Arl6ip5 (PRA1 family protein 3), Mus musculus (entries 1 to 198 of 397)

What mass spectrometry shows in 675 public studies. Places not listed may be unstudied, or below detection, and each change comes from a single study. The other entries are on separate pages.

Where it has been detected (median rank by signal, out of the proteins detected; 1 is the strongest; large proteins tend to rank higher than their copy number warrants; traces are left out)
liver-recruited macrophages	rank 130 of 4600 (1 study)
C2C12 myotubes	rank 170 of 3700 (4 studies, 41 to 860)
superior mesenteric artery	rank 170 of 2400 (1 study)
gonadal white adipocytes	rank 390 of 7600 (1 study)
calvarial osteoblasts	rank 320 of 4800 (1 study)
splenic red pulp macrophages	rank 370 of 6400 (1 study)
cultured microglia	rank 420 of 7000 (1 study)
γδT17 cells	rank 410 of 6100 (1 study)
thoracic aorta	rank 500 of 7900 (1 study)
tenocytes	rank 460 of 6200 (1 study)
spinal cord macrophages	rank 550 of 8400 (1 study)
peritoneal macrophages	rank 500 of 6800 (1 study)
J774A.1 cells	rank 490 of 5900 (1 study)
circle of Willis	rank 410 of 4000 (1 study)
muscle stem cells	rank 510 of 5900 (2 studies, 200 to 820)
skeletal muscle fibers	rank 260 of 1500 (3 studies, 210 to 740)
primary myoblasts	rank 510 of 5000 (2 studies, 490 to 520)
brain endothelial cells	rank 470 of 4300 (5 studies, 340 to 920)
primary neurons	rank 700 of 9200 (1 study)
hematopoietic progenitor cells	rank 600 of 6600 (1 study)
hepatoma cells	rank 690 of 8600 (1 study)
immortalized bone marrow-derived macrophages	rank 560 of 5700 (2 studies, 430 to 690)
ileum	rank 590 of 6100 (1 study)
muscle-tendon junction	rank 460 of 3400 (1 study)
skeletal muscle	rank 480 of 3200 (14 studies, middle half 400 to 890)
macrophages	rank 630 of 5500 (2 studies, 280 to 970)
CD8+ T cells	rank 690 of 6500 (12 studies, middle half 540 to 1100)
distal colon	rank 660 of 6000 (1 study)
blood myeloid cells	rank 660 of 6000 (1 study)
proximal colon	rank 670 of 5900 (1 study)
Neuro-2a cells	rank 670 of 5200 (4 studies, 410 to 1400)
aorta	rank 600 of 4000 (4 studies, 280 to 1100)
bEnd.3 cells	rank 700 of 5300 (2 studies, 570 to 820)
bone marrow-derived dendritic cells (Mus musculus with Murine coronavirus)	rank 480 of 2600 (1 study)
hippocampal neurons	rank 820 of 7300 (2 studies, 710 to 930)
marginal zone B cells	rank 680 of 4900 (1 study)
Y1 cells	rank 560 of 3400 (1 study)
GT1-7 cells	rank 590 of 3700 (1 study)
splenic marginal zone B cells	rank 680 of 4900 (1 study)
IMG microglial cells	rank 850 of 7700 (2 studies, 760 to 940)
pancreatic cancer cells	rank 840 of 7100 (1 study)
tibialis anterior muscle	rank 440 of 1900 (4 studies, 290 to 830)
forebrain excitatory neurons	rank 690 of 4700 (1 study)
soleus muscle	rank 590 of 3500 (8 studies, middle half 400 to 780)
quadriceps muscle	rank 610 of 3700 (2 studies, 470 to 750)
alveolar macrophages	rank 640 of 4000 (1 study)
mixed forebrain culture	rank 600 of 3300 (1 study)
Pfa1 embryonic fibroblasts	rank 460 of 1900 (1 study)
thymus	rank 930 of 7800 (3 studies, 900 to 1200)
C2C12 cells	rank 830 of 6100 (2 studies, 460 to 1200)
dorsal root ganglion	rank 960 of 7900 (3 studies, 840 to 3700)
tendon	rank 660 of 3600 (1 study)
embryonic cerebral cortex	rank 870 of 6200 (2 studies, 640 to 1100)
gastric epithelial cells	rank 740 of 4400 (1 study)
NIH-3T3 cells	rank 800 of 4900 (5 studies, 430 to 1500)
left ventricle	rank 800 of 4800 (5 studies, 520 to 2600)
pancreatic islets	rank 900 of 5900 (5 studies, 520 to 1700)
stomach	rank 1000 of 8000 (2 studies, 960 to 1100)
spleen	rank 860 of 5400 (11 studies, middle half 690 to 1200)
intestinal epithelial cells	rank 1000 of 7300 (1 study)
activated T cells	rank 560 of 2300 (1 study)
right ventricle	rank 810 of 4800 (4 studies, 620 to 3100)
embryonic fibroblasts	rank 890 of 5700 (24 studies, middle half 640 to 1700)
nucleus pulposus	rank 770 of 4300 (1 study)
small cell lung cancer cells	rank 900 of 5700 (1 study)
gastrocnemius muscle	rank 670 of 3100 (6 studies, 250 to 940)
glomerular endothelial cells	rank 760 of 4000 (1 study)
bone marrow inflammatory monocytes	rank 990 of 6700 (1 study)
bone marrow-derived macrophages	rank 800 of 4300 (12 studies, middle half 760 to 1500)
corpus callosum	rank 870 of 5100 (2 studies, 860 to 870)
natural killer cells	rank 820 of 4600 (2 studies, 220 to 1400)
Hoxb8-derived macrophages	rank 900 of 5100 (2 studies, 540 to 1200)
cardiac outflow tract	rank 1000 of 6200 (1 study)
rectus femoris muscle	rank 660 of 2700 (1 study)
aortic root	rank 640 of 2400 (1 study)
BV-2 cells	rank 1000 of 6100 (4 studies, 900 to 1600)
sciatic nerve	rank 1000 of 6400 (5 studies, 970 to 1200)
heart infarct border zone	rank 700 of 2900 (1 study)
Hepa 1-6 cells	rank 1000 of 6100 (2 studies, 830 to 1200)
mast cells	rank 1100 of 6600 (1 study)
cortical thymic epithelial cells	rank 720 of 2900 (1 study)
heart left ventricle	rank 840 of 3900 (4 studies, 680 to 1800)
cortical neurons	rank 970 of 5200 (8 studies, middle half 700 to 1500)
bone marrow-derived dendritic cells	rank 730 of 2900 (2 studies, 460 to 1000)
BMA3.1A7 cells	rank 1000 of 5500 (1 study)
RAW264.7 cells	rank 990 of 5300 (3 studies, 950 to 1900)
periodontal ligament	rank 290 of 460 (1 study)
brainstem	rank 970 of 5000 (2 studies, 820 to 1100)
naive CD8+ T cells	rank 950 of 4700 (2 studies, 760 to 1200)
CD4+ T cells	rank 1100 of 6100 (9 studies, middle half 810 to 1900)
prostate	rank 780 of 3100 (2 studies, 750 to 810)
CLU177 cells	rank 920 of 4100 (1 study)
paw skin	rank 1200 of 6900 (2 studies, 1100 to 1300)
mini-oocytes	rank 1100 of 6000 (1 study)
cytotoxic T cells	rank 1200 of 6600 (5 studies, 1100 to 2100)
visceral adipose tissue	rank 1200 of 6300 (2 studies, 840 to 1500)
microglia	rank 1100 of 5600 (10 studies, middle half 820 to 1800)
Hoxb8-derived neutrophils	rank 940 of 3900 (1 study)
pericytes	rank 1100 of 5000 (1 study)
nucleus accumbens	rank 910 of 3600 (2 studies, 630 to 1200)
extensor digitorum longus muscle	rank 890 of 3400 (2 studies, 790 to 990)
MIN6 cells	rank 1400 of 8300 (1 study)
pancreas	rank 1300 of 7000 (3 studies, 1100 to 1600)
lung	rank 1100 of 5400 (18 studies, middle half 940 to 1700)
MEF cells	rank 1100 of 5100 (1 study)
calvaria	rank 1100 of 4600 (1 study)
triceps brachii muscle	rank 700 of 2000 (1 study)
dentate gyrus granule cell layer	rank 970 of 3700 (1 study)
Paneth cells (Mus musculus with Salmonella enterica)	rank 1100 of 4600 (1 study)
naive CD4+ T cells	rank 1000 of 3800 (3 studies, 650 to 1100)
lymph node fibroblastic reticular cells	rank 850 of 2800 (1 study)
cerebral microvessels	rank 780 of 2300 (1 study)
heart	rank 970 of 3500 (30 studies, middle half 760 to 1200)
AML12 cells	rank 1000 of 4100 (3 studies, 560 to 1500)
Paneth cells	rank 1100 of 4600 (1 study)
kidney glomerulus	rank 1600 of 8800 (1 study)
prefrontal cortex	rank 1300 of 5600 (4 studies, 890 to 1600)
medial prefrontal cortex	rank 830 of 2400 (1 study)
trachea	rank 600 of 1300 (1 study)
splenic CD4+ T cells	rank 700 of 1700 (1 study)
cortical GFP-negative cells	rank 1100 of 3900 (2 studies, 1000 to 1100)
subcutaneous adipose tissue	rank 1400 of 6200 (2 studies, 900 to 1800)
peritoneal mast cells	rank 1200 of 4700 (1 study)
fibroblasts	rank 1400 of 6400 (2 studies, 1300 to 1500)
bone marrow-derived macrophages (Mus musculus with Mycobacterium avium)	rank 820 of 2100 (1 study)
LM3 cells	rank 1300 of 5800 (1 study)
cerebellum	rank 1100 of 3600 (9 studies, middle half 870 to 1200)
lineage-negative bone marrow cells	rank 1100 of 4000 (1 study)
lung fibroblasts	rank 1500 of 7100 (1 study)
Th17 cells	rank 1200 of 4600 (2 studies, 660 to 1800)
cerebral cortex	rank 1200 of 4800 (14 studies, middle half 730 to 1800)
forearm bone	rank 1400 of 6400 (1 study)
Hoxb8 progenitor cells	rank 1200 of 4800 (1 study)
T cells	rank 1300 of 5100 (4 studies, 420 to 2100)
brain	rank 1300 of 5000 (40 studies, middle half 880 to 1700)
hippocampus	rank 1200 of 4200 (41 studies, middle half 820 to 1700)
T-cell blasts	rank 1200 of 4100 (1 study)
astrocytes	rank 1500 of 6800 (2 studies, 800 to 2300)
activated B cells	rank 1700 of 7800 (2 studies, 1600 to 1700)
hippocampal CA pyramidal cell layer	rank 1200 of 3800 (1 study)
cardiac endothelial cells	rank 870 of 2100 (1 study)
flexor digitorum brevis muscle	rank 770 of 1700 (1 study)
aortic arch	rank 840 of 1900 (2 studies, 770 to 910)
Pfa1 cells	rank 1200 of 4100 (1 study)
midbrain	rank 1400 of 5100 (1 study)
neural retina	rank 1500 of 6200 (2 studies, 1200 to 1800)
subcutaneous white adipose tissue	rank 1600 of 6900 (2 studies, 1400 to 1700)
hypothalamus	rank 1200 of 3900 (7 studies, 330 to 1700)
pulmonary artery smooth muscle cells	rank 910 of 2200 (1 study)
intestine	rank 1700 of 7800 (2 studies, 1400 to 2000)
submandibular gland	rank 1200 of 3900 (1 study)
retina	rank 1100 of 3000 (14 studies, middle half 810 to 1400)
peritoneal exudate cells	rank 1300 of 4700 (1 study)
granulosa cells	rank 1100 of 3200 (1 study)
glomerulus	rank 1200 of 4000 (3 studies, 310 to 1600)
glomeruli	rank 2000 of 9700 (1 study)
cortex	rank 1300 of 4200 (3 studies, 210 to 1600)
small intestine epithelium	rank 1300 of 4200 (2 studies, 830 to 1800)
bone marrow neutrophils	rank 1200 of 3700 (4 studies, 520 to 2100)
NCU10K cells	rank 1200 of 3600 (1 study)
sublingual gland	rank 1300 of 3900 (1 study)
podocytes	rank 1200 of 3500 (1 study)
hippocampal slice culture	rank 860 of 1800 (1 study)
pelvis	rank 1600 of 6100 (1 study)
small intestine	rank 1700 of 6900 (1 study)
cultured hippocampal neurons	rank 1400 of 4400 (1 study)
CGR8 cells	rank 1600 of 6000 (1 study)
KP-1 cells	rank 1300 of 3600 (1 study)
diaphragm	rank 1700 of 6100 (1 study)
muscle	rank 1200 of 3500 (3 studies, 380 to 1400)
adipose tissue	rank 1700 of 6500 (1 study)
kidney tubules	rank 1700 of 6100 (2 studies, 1600 to 1700)
left atrium	rank 1600 of 5300 (2 studies, 490 to 2600)
forebrain	rank 1900 of 7600 (1 study)
suprachiasmatic nucleus	rank 840 of 1500 (1 study)
preosteoclasts	rank 1600 of 5600 (1 study)
colon epithelial cells	rank 1500 of 4700 (5 studies, 980 to 4000)
right atrium	rank 1600 of 5500 (2 studies, 440 to 2800)
femur	rank 1700 of 6200 (1 study)
bone marrow monocytes	rank 1400 of 4100 (1 study)
skin fibroblasts	rank 1600 of 5400 (1 study)
spinal cord	rank 1300 of 3400 (4 studies, 780 to 2000)
cardiomyocytes	rank 1400 of 3900 (2 studies, 770 to 2000)
B cells	rank 1500 of 4700 (2 studies, 1500 to 1600)
KPK cells	rank 1400 of 3700 (1 study)
EpH4 cells	rank 960 of 1800 (1 study)
immortalized macrophages	rank 1600 of 4900 (1 study)
cortical neurons (Mus musculus with West Nile virus)	rank 1600 of 4800 (1 study)
lymph node T cells	rank 1900 of 7000 (1 study)
intestinal organoids	rank 1700 of 5300 (2 studies, 1200 to 2100)
brown adipose tissue	rank 1500 of 4500 (10 studies, middle half 1400 to 1700)
reprogrammed hepatocytes	rank 1400 of 3800 (1 study)
muscle satellite cells	rank 1200 of 2700 (1 study)
spleen B cells	rank 1800 of 5900 (2 studies, 1600 to 2000)
striatum	rank 1700 of 5400 (6 studies, 800 to 2200)
skin	rank 1200 of 2700 (3 studies, 1200 to 1300)
activated CD4+ T cells	rank 1600 of 4600 (2 studies, 1200 to 2100)
colon	rank 1600 of 4400 (8 studies, middle half 1400 to 1600)